# LSM1 – U6 snRNA-associated Sm-like protein LSm1, Neurospora crassa

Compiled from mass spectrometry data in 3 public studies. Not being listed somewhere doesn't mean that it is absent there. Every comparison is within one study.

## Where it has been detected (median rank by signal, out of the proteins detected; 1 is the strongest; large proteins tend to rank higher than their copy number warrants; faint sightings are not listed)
conidia; no. 1900 of 3600 (1 study)
cultured cells; no. 1800 of 3200 (2 studies, 1700 to 2000)
mycelium; no. 2300 of 3600 (1 study)